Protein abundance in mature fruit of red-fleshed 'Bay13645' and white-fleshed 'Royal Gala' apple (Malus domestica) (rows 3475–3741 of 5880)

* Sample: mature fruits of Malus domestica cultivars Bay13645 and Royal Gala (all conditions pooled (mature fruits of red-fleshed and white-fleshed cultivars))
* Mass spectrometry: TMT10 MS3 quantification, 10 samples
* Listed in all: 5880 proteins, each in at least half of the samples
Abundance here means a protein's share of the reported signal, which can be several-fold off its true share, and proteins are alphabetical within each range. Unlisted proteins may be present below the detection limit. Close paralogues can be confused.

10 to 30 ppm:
Gene name,Description
DVH24_000068,glycerol kinase
DVH24_000226,Isochorismatase-like domain-containing protein
DVH24_000480,GOST seven transmembrane domain-containing protein
DVH24_000759,O-fucosyltransferase family protein
DVH24_000834,C2H2-type domain-containing protein
DVH24_000975,S-adenosylmethionine transporter
DVH24_001052,F-box-containing protein 2
DVH24_001056,Calreticulin
DVH24_001230,UMP-CMP kinase
DVH24_001283,SPX domain-containing protein
DVH24_001422,GS catalytic domain-containing protein
DVH24_001966,PDZ domain-containing protein
DVH24_002469,Carbonic anhydrase
DVH24_002638,DUF538 domain-containing protein
DVH24_002667,thiamine diphosphokinase
DVH24_003222,CNNM transmembrane domain-containing protein
DVH24_003254,glycerophosphodiester phosphodiesterase
DVH24_003295,65-kDa microtubule-associated protein 1-like
DVH24_003618,Vacuolar protein sorting-associated protein 25
DVH24_003864,RRM domain-containing protein
DVH24_004034,Uncharacterized protein
DVH24_004050,glycerophosphodiester phosphodiesterase
DVH24_004110,Pyridoxal phosphate homeostasis protein
DVH24_004588,RNA helicase
DVH24_004631,Ubiquitin-like domain-containing protein
DVH24_004680,histidine--tRNA ligase
DVH24_004718,Uncharacterized protein
DVH24_004955,Glycerol-3-phosphate dehydrogenase
DVH24_005179,Ubiquitin-like domain-containing protein
DVH24_005223,TPX2 C-terminal domain-containing protein
DVH24_005253,Adenosine kinase
DVH24_005532,Structural maintenance of chromosomes protein
DVH24_005783,NAD-dependent epimerase/dehydratase domain-containing protein
DVH24_006131,14-3-3 domain-containing protein
DVH24_006173,Glycosyltransferase
DVH24_006298,Sucrose-phosphatase
DVH24_006331,Uncharacterized protein
DVH24_006613,NAD-dependent epimerase/dehydratase domain-containing protein
DVH24_006709,J domain-containing protein
DVH24_007070,Peptidase M20 dimerisation domain-containing protein
DVH24_007247,CobW C-terminal domain-containing protein
DVH24_007257,X8 domain-containing protein
DVH24_007540,O-fucosyltransferase family protein
DVH24_007828,Fibronectin type III-like domain-containing protein
DVH24_008065,"UDP-N-acetylmuramoyl-L-alanyl-D-glutamate--2,6-diaminopimelate ligase MurE homolog, chloroplastic"
DVH24_008144,Late embryogenesis abundant protein LEA-2 subgroup domain-containing protein
DVH24_008245,Uncharacterized protein
DVH24_008284,Glutamine-dependent NAD(+) synthetase
DVH24_008415,Stress up-regulated Nod 19 protein
DVH24_008536,adenylate kinase
DVH24_009064,Uncharacterized protein
DVH24_009328,Ribosomal protein S11
DVH24_009445,Carboxypeptidase
DVH24_009493,ATP phosphoribosyltransferase
DVH24_009976,Beta-galactosidase
DVH24_010149,homoserine kinase
DVH24_010155,non-specific serine/threonine protein kinase
DVH24_010192,non-specific serine/threonine protein kinase
DVH24_010308,asparagine--tRNA ligase
DVH24_010376,methionine--tRNA ligase
DVH24_010378,SAM domain-containing protein
DVH24_010401,Cytochrome b5 heme-binding domain-containing protein
DVH24_010439,Enoyl reductase (ER) domain-containing protein
DVH24_010568,Long-chain-alcohol oxidase
DVH24_010913,Defective in cullin neddylation protein
DVH24_011074,Uncharacterized protein
DVH24_011394,Cellulose synthase
DVH24_011659,16 kDa subunit of oxygen evolving system of photosystem II
DVH24_011731,"glucan endo-1,3-beta-D-glucosidase"
DVH24_011736,Endoplasmic reticulum transmembrane protein
DVH24_011756,Malonyl-CoA decarboxylase C-terminal domain-containing protein
DVH24_012201,FMP27 GFWDK domain-containing protein
DVH24_012252,Plasma membrane ATPase
DVH24_012328,Signal peptide peptidase
DVH24_012622,PITH domain-containing protein
DVH24_012786,GH18 domain-containing protein
DVH24_012877,Peroxisomal membrane protein 11A
DVH24_013059,Ubiquitin-like domain-containing protein
DVH24_013185,ABC transporter domain-containing protein
DVH24_013308,Heat shock 70 kDa protein 8
DVH24_013596,Vesicle-associated membrane protein 727
DVH24_013625,Exocyst subunit Exo70 family protein
DVH24_013733,Exocyst complex component SEC5
DVH24_013885,MI domain-containing protein
DVH24_013925,Small ribosomal subunit protein uS19m
DVH24_014131,Glyoxylate/hydroxypyruvate reductase HPR3-like
DVH24_014240,Uncharacterized protein
DVH24_014246,Ribosomal protein S23 mitochondrial conserved domain-containing protein
DVH24_014292,Phosphomannomutase
DVH24_014350,Fe2OG dioxygenase domain-containing protein
DVH24_014351,C2 domain-containing protein
DVH24_015073,Alkaline/neutral invertase
DVH24_015151,Folate receptor-like domain-containing protein
DVH24_015154,Uncharacterized protein
DVH24_015162,F-actin-capping protein subunit alpha
DVH24_015971,Calcineurin-like phosphoesterase domain-containing protein
DVH24_015984,Intron-binding protein aquarius
DVH24_016098,Alpha-N-acetylglucosaminidase
DVH24_016169,Sm domain-containing protein
DVH24_016407,Eukaryotic translation initiation factor 2A
DVH24_016444,GOST seven transmembrane domain-containing protein
DVH24_016563,NADH:flavin oxidoreductase/NADH oxidase N-terminal domain-containing protein
DVH24_016712,UspA domain-containing protein
DVH24_016928,AAA+ ATPase domain-containing protein
DVH24_017120,Major facilitator superfamily (MFS) profile domain-containing protein
DVH24_017158,Serine aminopeptidase S33 domain-containing protein
DVH24_017220,DNA-directed RNA polymerase subunit beta
DVH24_017238,Uncharacterized protein
DVH24_017287,Homeobox domain-containing protein
DVH24_017306,Uncharacterized protein
DVH24_017378,Translocon Sec61/SecY plug domain-containing protein
DVH24_017435,GBF-interacting protein 1 N-terminal domain-containing protein
DVH24_017480,AAA+ ATPase domain-containing protein
DVH24_017491,FMN hydroxy acid dehydrogenase domain-containing protein
DVH24_017509,Geranyl diphosphate synthase
DVH24_017558,Inosine/uridine-preferring nucleoside hydrolase domain-containing protein
DVH24_017743,galactinol--sucrose galactosyltransferase
DVH24_018389,Rab escort protein 1
DVH24_018620,Pre-mRNA-processing factor 19
DVH24_018665,Uncharacterized protein
DVH24_019023,Beta-glucosidase
DVH24_019053,Galactose oxidase-like Early set domain-containing protein
DVH24_019061,GED domain-containing protein
DVH24_019134,ABC transporter domain-containing protein
DVH24_019152,Inosine/uridine-preferring nucleoside hydrolase domain-containing protein
DVH24_019167,AB hydrolase-1 domain-containing protein
DVH24_019549,1-acylglycerol-3-phosphate O-acyltransferase
DVH24_019655,"glucan endo-1,3-beta-D-glucosidase"
DVH24_019748,protein-tyrosine-phosphatase
DVH24_020080,Complex 1 LYR protein domain-containing protein
DVH24_020334,Smr domain-containing protein
DVH24_020434,Uncharacterized protein
DVH24_020984,Protein arginine N-methyltransferase
DVH24_021272,Isochorismatase-like domain-containing protein
DVH24_021422,J domain-containing protein
DVH24_021708,Reticulon-like protein
DVH24_021805,FMN hydroxy acid dehydrogenase domain-containing protein
DVH24_021955,50S ribosomal protein L20
DVH24_022336,NAC domain-containing protein
DVH24_022370,AAA+ ATPase domain-containing protein
DVH24_022459,TH1 domain-containing protein
DVH24_022463,ABC-type xenobiotic transporter
DVH24_022468,chitinase
DVH24_022655,alpha-L-fucosidase
DVH24_022872,Tyrosine specific protein phosphatases domain-containing protein
DVH24_022887,ACT domain-containing protein
DVH24_022896,Lipoyl-binding domain-containing protein
DVH24_022991,Signal peptidase complex subunit 2
DVH24_023158,Angiotensin-converting enzyme 2
DVH24_023221,DUF155 domain-containing protein
DVH24_023274,Uncharacterized protein
DVH24_023499,Aldose 1-epimerase
DVH24_023965,"Chlorophyll a-b binding protein, chloroplastic"
DVH24_023967,Peptidase S54 rhomboid domain-containing protein
DVH24_024060,Chalcone-flavonone isomerase family protein
DVH24_024205,Cucumisin-like
DVH24_024273,MPN domain-containing protein
DVH24_024819,J domain-containing protein
DVH24_025345,Pectinesterase inhibitor domain-containing protein
DVH24_025833,"Protein TRIGALACTOSYLDIACYLGLYCEROL 4, chloroplastic"
DVH24_025935,Mago nashi-like protein
DVH24_026075,Alpha/beta hydrolase fold-3 domain-containing protein
DVH24_026275,Uncharacterized protein
DVH24_026333,non-specific serine/threonine protein kinase
DVH24_026395,Oxygen-evolving enhancer protein 1
DVH24_026437,NAD(P)H dehydrogenase (quinone)
DVH24_026489,Uncharacterized protein
DVH24_026651,Protein kinase domain-containing protein
DVH24_026881,RRM domain-containing protein
DVH24_026954,non-specific serine/threonine protein kinase
DVH24_026964,"Protein VTE6, chloroplastic"
DVH24_027317,Endopeptidase Clp
DVH24_027479,Serine/threonine-protein phosphatase 2A 55 kDa regulatory subunit B
DVH24_027776,Uncharacterized protein
DVH24_027981,Glucose-1-phosphate adenylyltransferase
DVH24_028207,TraB family protein
DVH24_028272,Uncharacterized protein
DVH24_028581,GPI transamidase component PIG-S
DVH24_029024,Ribosomal protein S6
DVH24_029176,Signal peptidase complex catalytic subunit SEC11
DVH24_029182,ethanolamine kinase
DVH24_029204,PPPDE domain-containing protein
DVH24_029276,Ras-related protein RHN1-like
DVH24_029390,Acid phosphatase
DVH24_029485,Myosin-17-like
DVH24_029996,Uncharacterized protein
DVH24_030072,Subtilisin-like protease
DVH24_030079,PI-PLC X domain-containing protein
DVH24_030123,RING-type E3 ubiquitin transferase
DVH24_030231,Malate dehydrogenase
DVH24_030788,sucrose synthase
DVH24_031297,RNA helicase
DVH24_031745,mitogen-activated protein kinase kinase
DVH24_031769,Protein kinase domain-containing protein
DVH24_032020,Ribosome biogenesis protein WDR12 homolog
DVH24_032312,t-SNARE coiled-coil homology domain-containing protein
DVH24_032354,Dentin sialophosphoprotein-like
DVH24_032391,Fe2OG dioxygenase domain-containing protein
DVH24_032939,Bacterial surface antigen (D15) domain-containing protein
DVH24_033065,Endoglucanase
DVH24_033085,RRM domain-containing protein
DVH24_033133,Autophagy protein 5
DVH24_033227,Signal recognition particle 14 kDa protein
DVH24_033252,Uncharacterized protein
DVH24_033599,pyridoxal 5-phosphate synthase
DVH24_034034,Fungal lipase-type domain-containing protein
DVH24_034253,Polyadenylate-binding protein
DVH24_034439,Aminoacyl-transfer RNA synthetases class-II family profile domain-containing protein
DVH24_034541,Uncharacterized protein
DVH24_034909,Phthiocerol/phthiodiolone dimycocerosyl transferase C-terminal domain-containing protein
DVH24_035091,Uncharacterized protein
DVH24_035101,mRNA cap-binding protein
DVH24_035314,10 kDa chaperonin
DVH24_035429,UspA domain-containing protein
DVH24_035922,J domain-containing protein
DVH24_035934,MSP domain-containing protein
DVH24_036133,RING-type domain-containing protein
DVH24_036220,Ubiquitin-like domain-containing protein
DVH24_036234,Importin N-terminal domain-containing protein
DVH24_036406,"50S ribosomal protein L17, chloroplastic"
DVH24_036515,UspA domain-containing protein
DVH24_036598,Uncharacterized protein
DVH24_036749,"Zeta-carotene desaturase, chloroplastic/chromoplastic"
DVH24_036810,Rubisco accumulation factor 1 C-terminal domain-containing protein
DVH24_036856,S1 motif domain-containing protein
DVH24_036944,GYF domain-containing protein
DVH24_037188,Peroxidase
DVH24_037295,Uncharacterized protein
DVH24_037331,Uncharacterized protein
DVH24_037344,SHSP domain-containing protein
DVH24_037541,HMA domain-containing protein
DVH24_037579,DUF1995 domain-containing protein
DVH24_037996,PUM-HD domain-containing protein
DVH24_038036,Bifunctional inhibitor/plant lipid transfer protein/seed storage helical domain-containing protein
DVH24_038090,peroxidase
DVH24_038124,Xaa-Pro dipeptidyl-peptidase-like domain-containing protein
DVH24_038270,Proteasome activator subunit 4
DVH24_038320,K Homology domain-containing protein
DVH24_038387,Uncharacterized protein
DVH24_038395,RRM domain-containing protein
DVH24_038398,E3 ubiquitin-protein ligase listerin
DVH24_038415,"glucan endo-1,3-beta-D-glucosidase"
DVH24_039119,Nicalin
DVH24_039575,Uncharacterized protein
DVH24_039846,E2 ubiquitin-conjugating enzyme
DVH24_040053,AAA+ ATPase domain-containing protein
DVH24_040187,Peptidase A1 domain-containing protein
DVH24_040594,RRM domain-containing protein
DVH24_041166,GRAM domain-containing protein
DVH24_041314,"Acetate/butyrate--CoA ligase AAE7, peroxisomal"
DVH24_041335,Bet v I/Major latex protein domain-containing protein
DVH24_041599,anthranilate synthase
DVH24_041657,CBM20 domain-containing protein
DVH24_042426,SUMO-activating enzyme subunit
DVH24_042460,SH3 domain-containing protein
DVH24_042495,CRAL-TRIO domain-containing protein
DVH24_042533,PPM-type phosphatase domain-containing protein
DVH24_042657,Multifunctional fusion protein
FLO-5,CBS/octicosapeptide/Phox/Bemp1 domain-containing protein
GATB,"Glutamyl-tRNA(Gln) amidotransferase subunit B, chloroplastic/mitochondrial"
LOX1c,Lipoxygenase
MdPPO3,Tyrosinase
nad1,NADH-ubiquinone oxidoreductase chain 1
rpl22,Large ribosomal subunit protein uL22c
rps15,30S ribosomal protein S15
SEOa,Sieve element occlusion a
TTG1,TTG1